## Rattus norvegicus Pithd1 PITH domain-containing protein 1

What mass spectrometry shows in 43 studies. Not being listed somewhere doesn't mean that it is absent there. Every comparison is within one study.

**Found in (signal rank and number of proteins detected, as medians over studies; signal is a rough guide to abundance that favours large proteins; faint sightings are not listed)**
  medial amygdala — rank 1000 of 4500 (1 study)
  thymus — rank 1100 of 3800 (1 study)
  nucleus accumbens — rank 1400 of 5900 (2 studies, 1100 to 1700)
  PC12 cells — rank 1100 of 3900 (1 study)
  medial prefrontal cortex — rank 1200 of 4500 (1 study)
  oligodendrocyte precursor cells — rank 1100 of 3400 (1 study)
  cerebellar white matter — rank 1500 of 4900 (1 study)
  brain — rank 1400 of 3900 (3 studies, 910 to 1900)
  trigeminal ganglion — rank 1600 of 4800 (1 study)
  frontal cortex — rank 1800 of 5800 (2 studies, 610 to 3000)
  cardiomyocytes — rank 1900 of 5500 (1 study)
  left ventricle — rank 1900 of 5400 (1 study)
  visual cortex — rank 1100 of 1900 (1 study)
  heart — rank 2000 of 5500 (4 studies, 1400 to 3100)
  right ventricle — rank 2000 of 5300 (1 study)
  left atrium — rank 2100 of 5600 (1 study)
  spinal cord — rank 2300 of 6700 (2 studies, 1600 to 3000)
  hippocampus — rank 2000 of 4800 (7 studies, 1000 to 3600)
  primitive heart tube — rank 2500 of 7100 (1 study)
  spermatids — rank 1900 of 4200 (1 study)
  kidney — rank 2600 of 7300 (3 studies, 1500 to 3300)
  right atrium — rank 2300 of 5700 (1 study)
  heart primordium — rank 2600 of 7200 (1 study)
  heart left ventricle — rank 1700 of 3100 (2 studies, 1500 to 1900)
  testis — rank 2100 of 4400 (2 studies, 1800 to 2400)
  spermatocytes — rank 2100 of 4300 (1 study)
  atrial cardiomyocytes — rank 2200 of 4400 (1 study)
  INS-1E cells — rank 3500 of 10000 (1 study)
  cerebellum molecular layer — rank 2500 of 5100 (1 study)
  neocortex — rank 2100 of 3300 (1 study)
  cortical neurons — rank 2500 of 4700 (1 study)
  cultured neuronal cells — rank 3100 of 6300 (1 study)
  liver — rank 3000 of 5900 (2 studies, 2400 to 3600)
  NR8383 cells — rank 3500 of 6000 (1 study)
  Sertoli cells — rank 3100 of 4400 (1 study)
  kidney tubules — rank 4000 of 5900 (1 study)
  neurointermediate lobe of pituitary — rank 4800 of 7400 (2 studies, 4800 to 4900)

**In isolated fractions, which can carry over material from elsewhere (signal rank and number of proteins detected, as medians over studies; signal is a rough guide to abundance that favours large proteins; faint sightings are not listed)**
  INS-1E cells, membranes — rank 2400 of 9300 (1 study)

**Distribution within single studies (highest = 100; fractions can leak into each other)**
  fractions of INS-1E cells: membranes 100, cytoplasm 79, whole 62, nucleus 36

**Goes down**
  angiotumoroid (tumor cells plus microvascular fragments) vs tumor cell spheroid — angiotumoroids of primary rat breast tumor cells co-cultured with adipose-derived microvascular fragments in low-attachment culture vs spheroids of primary rat breast tumor cells grown in low-attachment culture — 1.6-fold (n=4)

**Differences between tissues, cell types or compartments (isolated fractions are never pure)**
  nucleus vs total lysate — Rattus norvegicus INS-1E cells — 1.8-fold lower (n=3)
  testis vs kidney — Rattus norvegicus — 1.8-fold higher (n=4)